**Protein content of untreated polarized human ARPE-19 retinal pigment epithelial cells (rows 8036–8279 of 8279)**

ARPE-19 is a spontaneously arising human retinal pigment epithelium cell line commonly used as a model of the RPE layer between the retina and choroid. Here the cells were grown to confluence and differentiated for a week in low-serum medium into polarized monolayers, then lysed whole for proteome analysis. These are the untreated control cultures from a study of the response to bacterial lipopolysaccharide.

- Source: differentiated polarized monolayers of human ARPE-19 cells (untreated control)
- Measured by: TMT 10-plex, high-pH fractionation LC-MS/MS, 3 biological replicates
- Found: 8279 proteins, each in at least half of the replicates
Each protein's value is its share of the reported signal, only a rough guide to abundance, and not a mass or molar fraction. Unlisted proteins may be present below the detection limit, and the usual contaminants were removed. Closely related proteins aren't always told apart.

| Gene | Name | Share (ppm) |
| --- | --- | --- |
| TNFAIP8 | Tumor necrosis factor alpha-induced protein 8 | 1.4 |
| ZSCAN30 | Zinc finger and SCAN domain-containing protein 30 | 1.4 |
| C9orf72 | Guanine nucleotide exchange factor C9orf72 | 1.4 |
| MAML1 | Mastermind-like protein 1 | 1.4 |
| BMP6 | Bone morphogenetic protein 6 | 1.4 |
| TRIM14 | Tripartite motif-containing protein 14 | 1.4 |
| STX11 | Syntaxin-11 | 1.4 |
| NGRN | Neugrin | 1.4 |
| ZNF33B | Zinc finger protein 33B | 1.4 |
| UBE2F | NEDD8-conjugating enzyme UBE2F | 1.4 |
| CTDSPL | CTD small phosphatase-like protein | 1.4 |
| FGFR1 | Fibroblast growth factor receptor 1 | 1.4 |
| MFHAS1 | Malignant fibrous histiocytoma-amplified sequence 1 | 1.4 |
| TAF9B | Transcription initiation factor TFIID subunit 9B | 1.4 |
| FLT3 | Receptor-type tyrosine-protein kinase FLT3 | 1.4 |
| AFF1 | AF4/FMR2 family member 1 | 1.4 |
| TTLL5 | Tubulin polyglutamylase TTLL5 | 1.4 |
| TSC22D3 | TSC22 domain family protein 3 | 1.4 |
| KPTN | KICSTOR complex protein kaptin | 1.4 |
| CYRIA | CYFIP-related Rac1 interactor A | 1.3 |
| LIPG | Endothelial lipase | 1.3 |
| ESPNL | Espin-like protein | 1.3 |
| TMEM101 | Transmembrane protein 101 | 1.3 |
| HMGCLL1 | 3-hydroxy-3-methylglutaryl-CoA lyase, cytoplasmic | 1.3 |
| SLC46A1 | Proton-coupled folate transporter | 1.3 |
| MTRF1 | Peptide chain release factor 1, mitochondrial | 1.3 |
| SFXN5 | Sideroflexin-5 | 1.3 |
| THAP1 | THAP domain-containing protein 1 | 1.3 |
| PRDM11 | PR domain-containing protein 11 | 1.3 |
| USP31 | Ubiquitin carboxyl-terminal hydrolase 31 | 1.3 |
| ICA1 | Islet cell autoantigen 1 | 1.3 |
| ZNF564 | Zinc finger protein 564 | 1.3 |
| PCDHB14 | Protocadherin beta-14 | 1.3 |
| PRKD3 | Serine/threonine-protein kinase D3 | 1.3 |
| DEAF1 | Deformed epidermal autoregulatory factor 1 homolog | 1.3 |
| ATP1A3 | Sodium/potassium-transporting ATPase subunit alpha-3 | 1.3 |
| MLH3 | DNA mismatch repair protein Mlh3 | 1.3 |
| ZNF701 | Zinc finger protein 701 | 1.3 |
| MED13L | Mediator of RNA polymerase II transcription subunit 13-like | 1.3 |
| FAM57A | Protein FAM57A | 1.2 |
| BICRA | BRD4-interacting chromatin-remodeling complex-associated protein | 1.2 |
| UBXN8 | UBX domain-containing protein 8 | 1.2 |
| HSP90AB2P | Putative heat shock protein HSP 90-beta 2 | 1.2 |
| SAMD9L | Sterile alpha motif domain-containing protein 9-like | 1.2 |
| SGMS1 | Phosphatidylcholine:ceramide cholinephosphotransferase 1 | 1.2 |
| ZNF414 | Zinc finger protein 414 | 1.2 |
| GLIS1 | Zinc finger protein GLIS1 | 1.2 |
| SLITRK6 | SLIT and NTRK-like protein 6 | 1.2 |
| MPLKIP | M-phase-specific PLK1-interacting protein | 1.2 |
| ALKBH1 | Nucleic acid dioxygenase ALKBH1 | 1.2 |
| PYGO1 | Pygopus homolog 1 | 1.2 |
| MLLT11 | Protein AF1q | 1.2 |
| SIX5 | Homeobox protein SIX5 | 1.2 |
| DNAH17 | Dynein axonemal heavy chain 17 | 1.2 |
| NDFIP2 | NEDD4 family-interacting protein 2 | 1.2 |
| MTMR11 | Myotubularin-related protein 11 | 1.2 |
| SMPD3 | Sphingomyelin phosphodiesterase 3 | 1.1 |
| MED21 | Mediator of RNA polymerase II transcription subunit 21 | 1.1 |
| HMGXB3 | HMG domain-containing protein 3 | 1.1 |
| MZT2A | Mitotic-spindle organizing protein 2A | 1.1 |
| ZNF250 | Zinc finger protein 250 | 1.1 |
| NOTCH2NLA | Notch homolog 2 N-terminal-like protein A | 1.1 |
| TRIM39 | E3 ubiquitin-protein ligase TRIM39 | 1.1 |
| ACTA1 | Actin, alpha skeletal muscle | 1.1 |
| DMWD | Dystrophia myotonica WD repeat-containing protein | 1.1 |
| CAB39L | Calcium-binding protein 39-like | 1.1 |
| COL7A1 | Collagen alpha-1(VII) chain | 1.1 |
| VPS9D1 | VPS9 domain-containing protein 1 | 1.1 |
| PTPRU | Receptor-type tyrosine-protein phosphatase U | 1.1 |
| ADAMTS7 | A disintegrin and metalloproteinase with thrombospondin motifs 7 | 1.1 |
| RPS6KB2 | Ribosomal protein S6 kinase beta-2 | 1.1 |
| LPXN | Leupaxin | 1.1 |
| ZFP82 | Zinc finger protein 82 homolog | 1.1 |
| ZNF394 | Zinc finger protein 394 | 1.1 |
| MAP3K21 | Mitogen-activated protein kinase kinase kinase 21 | 1.1 |
| CENPU | Centromere protein U | 1.1 |
| ZNF319 | Zinc finger protein 319 | 1.1 |
| KBTBD7 | Kelch repeat and BTB domain-containing protein 7 | 1.1 |
| WNK2 | Serine/threonine-protein kinase WNK2 | 1 |
| ZNF331 | Zinc finger protein 331 | 1 |
| ACTR3B | Actin-related protein 3B | 1 |
| CCNE1 | G1/S-specific cyclin-E1 | 1 |
| CHD7 | Chromodomain-helicase-DNA-binding protein 7 | 1 |
| ZNF513 | Zinc finger protein 513 | 1 |
| SEMA5B | Semaphorin-5B | 1 |
| B4GALT2 | Beta-1,4-galactosyltransferase 2 | 1 |
| PDCD7 | Programmed cell death protein 7 | 1 |
| PCDHB8 | Protocadherin beta-8 | 1 |
| NR2F1 | COUP transcription factor 1 | 1 |
| GLB1L | Beta-galactosidase-1-like protein | 1 |
| MIR1199 | Protein MIR1199 | 1 |
| PARD6G | Partitioning defective 6 homolog gamma | 1 |
| MAPK12 | Mitogen-activated protein kinase 12 | 0.99 |
| ZNF286B | Putative zinc finger protein 286B | 0.99 |
| DOCK11 | Dedicator of cytokinesis protein 11 | 0.99 |
| ARHGAP26 | Rho GTPase-activating protein 26 | 0.98 |
| BCAR2 | Breast cancer anti-estrogen resistance 2 | 0.97 |
| RTTN | Rotatin | 0.96 |
| MIER3 | Mesoderm induction early response protein 3 | 0.96 |
| FAM20C | Extracellular serine/threonine protein kinase FAM20C | 0.95 |
| LIN37 | Protein lin-37 homolog | 0.94 |
| CCDC126 | Coiled-coil domain-containing protein 126 | 0.94 |
| TMEM178B | Transmembrane protein 178B | 0.94 |
| CDKL5 | Cyclin-dependent kinase-like 5 | 0.94 |
| NACA4P | Putative nascent polypeptide-associated complex subunit alpha-like protein | 0.93 |
| ATP6V0A4 | V-type proton ATPase 116 kDa subunit a 4 | 0.93 |
| PTS | 6-pyruvoyl tetrahydrobiopterin synthase | 0.92 |
| VRK3 | Serine/threonine-protein kinase VRK3 | 0.92 |
| ZNF747 | Zinc finger protein 747 | 0.92 |
| CREB5 | Cyclic AMP-responsive element-binding protein 5 | 0.92 |
| WNT5B | Protein Wnt-5b | 0.91 |
| RAD54L2 | Helicase ARIP4 | 0.91 |
| GNB2L1 | Guanine nucleotide-binding protein subunit beta-2-like 1 | 0.91 |
| LIN7A | Protein lin-7 homolog A | 0.91 |
| MORC4 | MORC family CW-type zinc finger protein 4 | 0.9 |
| SCLT1 | Sodium channel and clathrin linker 1 | 0.89 |
| KCTD21 | BTB/POZ domain-containing protein KCTD21 | 0.89 |
| UBE2E3 | Ubiquitin-conjugating enzyme E2 E3 | 0.89 |
| ZSCAN31 | Zinc finger and SCAN domain-containing protein 31 | 0.88 |
| ZMAT5 | Zinc finger matrin-type protein 5 | 0.87 |
| GPRC5B | G-protein coupled receptor family C group 5 member B | 0.87 |
| USP35 | Ubiquitin carboxyl-terminal hydrolase 35 | 0.86 |
| FKTN | Ribitol-5-phosphate transferase FKTN | 0.83 |
| ZBTB10 | Zinc finger and BTB domain-containing protein 10 | 0.83 |
| PLXNA2 | Plexin-A2 | 0.82 |
| SYDE2 | Rho GTPase-activating protein SYDE2 | 0.8 |
| SH3GL3 | Endophilin-A3 | 0.79 |
| EFR3B | Protein EFR3 homolog B | 0.79 |
| CDKN2C | Cyclin-dependent kinase 4 inhibitor C | 0.79 |
| HIC1 | Hypermethylated in cancer 1 protein | 0.78 |
| BCAS4 | Breast carcinoma-amplified sequence 4 | 0.78 |
| GRPEL2 | GrpE protein homolog 2, mitochondrial | 0.77 |
| UTY | Histone demethylase UTY | 0.76 |
| MLF1 | Myeloid leukemia factor 1 | 0.76 |
| SLC4A10 | Sodium-driven chloride bicarbonate exchanger | 0.76 |
| RNF168 | E3 ubiquitin-protein ligase RNF168 | 0.76 |
| ATP23 | Mitochondrial inner membrane protease ATP23 homolog | 0.76 |
| TTC31 | Tetratricopeptide repeat protein 31 | 0.76 |
| KLF4 | Krueppel-like factor 4 | 0.74 |
| TOR2A | Torsin-2A | 0.74 |
| ELAVL2 | ELAV-like protein 2 | 0.74 |
| UFD1L | Ubiquitin fusion degradation protein 1 homolog | 0.73 |
| CHKA | Choline kinase alpha | 0.73 |
| INTS6L | Integrator complex subunit 6-like | 0.71 |
| RGPD5 | RANBP2-like and GRIP domain-containing protein 5/6 | 0.71 |
| EPB41L4B | Band 4.1-like protein 4B | 0.71 |
| TMEM184B | Transmembrane protein 184B | 0.71 |
| HIPK1 | Homeodomain-interacting protein kinase 1 | 0.71 |
| RGS20 | Regulator of G-protein signaling 20 | 0.7 |
| KLHL12 | Kelch-like protein 12 | 0.7 |
| CEP76 | Centrosomal protein of 76 kDa | 0.69 |
| LIMD2 | LIM domain-containing protein 2 | 0.69 |
| PCDHGC5 | Protocadherin gamma-C5 | 0.69 |
| CRACD | Capping protein-inhibiting regulator of actin dynamics | 0.69 |
| ZNF227 | Zinc finger protein 227 | 0.68 |
| ITPKB | Inositol-trisphosphate 3-kinase B | 0.68 |
| SOX13 | Transcription factor SOX-13 | 0.68 |
| ADAMTS5 | A disintegrin and metalloproteinase with thrombospondin motifs 5 | 0.67 |
| RAB9B | Ras-related protein Rab-9B | 0.67 |
| FAM83D | Chromosome 20 open reading frame 129 | 0.66 |
| IKBKE | Inhibitor of nuclear factor kappa-B kinase subunit epsilon | 0.66 |
| PHTF2 | Protein PHTF2 | 0.66 |
| BCORL1 | BCL-6 corepressor-like protein 1 | 0.65 |
| GFAP | Glial fibrillary acidic protein | 0.64 |
| DKFZp572F2170 | Zinc finger protein 334 | 0.64 |
| ACBD4 | Acyl-CoA-binding domain-containing protein 4 | 0.62 |
| TIGD5 | Tigger transposable element-derived protein 5 | 0.62 |
| MYH15 | Myosin-15 | 0.61 |
| UBBP4 | Protein UBBP4 | 0.61 |
| ZNF84 | Zinc finger protein 84 | 0.61 |
| PLCE1 | 1-phosphatidylinositol 4,5-bisphosphate phosphodiesterase epsilon-1 | 0.61 |
| TBC1D14 | TBC1 domain family member 14 | 0.6 |
| ACOT11 | Acyl-coenzyme A thioesterase 11 | 0.6 |
| MTHFD2L | Bifunctional methylenetetrahydrofolate dehydrogenase/cyclohydrolase 2, mitochondrial | 0.58 |
| PPP1R35 | Protein phosphatase 1 regulatory subunit 35 | 0.57 |
| ZNF224 | Zinc finger protein 224 | 0.56 |
| LMBR1L | Protein LMBR1L | 0.55 |
| CILK1 | Serine/threonine-protein kinase ICK | 0.54 |
| CDKN1C | Cyclin-dependent kinase inhibitor 1C | 0.54 |
| KDM5D | Lysine-specific demethylase 5D | 0.53 |
| CTNNA2 | Catenin alpha-2 | 0.52 |
| FAM124A | Protein FAM124A | 0.52 |
| MFSD4B | Sodium-dependent glucose transporter 1 | 0.51 |
| ZSCAN25 | Zinc finger and SCAN domain-containing protein 25 | 0.51 |
| CYTH1 | Cytohesin-1 | 0.51 |
| ACSL6 | Long-chain-fatty-acid--CoA ligase 6 | 0.51 |
| CREM | cAMP-responsive element modulator | 0.51 |
| AP1M2 | AP-1 complex subunit mu-2 | 0.5 |
| STK17A | Serine/threonine-protein kinase 17A | 0.49 |
| DENND5B | DENN domain-containing protein 5B | 0.49 |
| N4BP2L1 | NEDD4-binding protein 2-like 1 | 0.49 |
| PHF20 | PHD finger protein 20 | 0.47 |
| PCDHGB2 | Protocadherin gamma-B2 | 0.46 |
| ENPP2 | Autotaxin | 0.46 |
| RSAD1 | Radical S-adenosyl methionine domain-containing protein 1, mitochondrial | 0.46 |
| ZNF543 | Zinc finger protein 543 | 0.46 |
| RPS6KA5 | Ribosomal protein S6 kinase alpha-5 | 0.45 |
| SEMA4F | Semaphorin-4F | 0.45 |
| SOCS6 | Suppressor of cytokine signaling 6 | 0.45 |
| ZNF70 | Zinc finger protein 70 | 0.44 |
| TUBA8 | Tubulin alpha-8 chain | 0.43 |
| ZNF2 | Zinc finger protein 2 | 0.43 |
| PDZRN3 | E3 ubiquitin-protein ligase PDZRN3 | 0.43 |
| ORMDL3 | ORM1-like protein 3 | 0.43 |
| NFATC3 | Nuclear factor of activated T-cells, cytoplasmic 3 | 0.43 |
| PDP2 | [Pyruvate dehydrogenase [acetyl-transferring]]-phosphatase 2, mitochondrial | 0.42 |
| SPTBN4 | Non-erythrocytic beta-spectrin 4 | 0.42 |
| ABTB1 | Ankyrin repeat and BTB/POZ domain-containing protein 1 | 0.41 |
| ERBB4 | Receptor tyrosine-protein kinase erbB-4 | 0.39 |
| SMAD1 | Mothers against decapentaplegic homolog 1 | 0.38 |
| BRWD3 | Bromodomain and WD repeat-containing protein 3 | 0.38 |
| MAPK8IP3 | C-Jun-amino-terminal kinase-interacting protein 3 | 0.38 |
| SMIM13 | Small integral membrane protein 13 | 0.38 |
| RARB | Retinoic acid receptor beta | 0.37 |
| PUS7L | Pseudouridylate synthase PUS7L | 0.37 |
| MYO1G | Unconventional myosin-Ig | 0.36 |
| PHLDB3 | Pleckstrin homology-like domain family B member 3 | 0.35 |
| KRT8 | Keratin, type II cytoskeletal 8 | 0.34 |
| STRADA | STE20-related kinase adapter protein alpha | 0.34 |
| ZFP1 | Zinc finger protein 1 homolog | 0.34 |
| HSP90AB3P | Putative heat shock protein HSP 90-beta-3 | 0.33 |
| SLC25A25 | Mitochondrial adenyl nucleotide antiporter SLC25A25 | 0.32 |
| KCNAB1 | Voltage-gated potassium channel subunit beta-1 | 0.32 |
| FASTK | Fas-activated serine/threonine kinase | 0.32 |
| ZNF587B | Zinc finger protein 587B | 0.31 |
| ACTN3 | Alpha-actinin-3 | 0.3 |
| EPHB3 | Ephrin type-B receptor 3 | 0.3 |
| RCHY1 | RING finger and CHY zinc finger domain-containing protein 1 | 0.26 |
| ZNF426 | Zinc finger protein 426 | 0.25 |
| ZNF41 | Zinc finger protein 41 | 0.24 |
| LIPE | Hormone-sensitive lipase | 0.24 |
| ZNF649 | Zinc finger protein 649 | 0.23 |
| ZNF184 | Zinc finger protein 184 | 0.23 |
| H7C1Q1 | Cytosolic arginine sensor for mTORC1 subunit 1 | 0.23 |
| SMURF1 | E3 ubiquitin-protein ligase SMURF1 | 0.22 |
| ZNF16 | Zinc finger protein 16 | 0.22 |
| SPIN2A | Spindlin-2A | 0.21 |
| ZNF3 | Zinc finger protein 3 | 0.19 |
| CRMP1 | Dihydropyrimidinase-related protein 1 | 0.18 |
| INVS | Inversin | 0.16 |
| RPL10L | Ribosomal protein uL16-like | 0.14 |
| PGAM4 | Probable phosphoglycerate mutase 4 | 0.13 |
| ZNF551 | Zinc finger protein 551 | 0.12 |
| IGFBP6 | Insulin-like growth factor-binding protein 6 | 0.11 |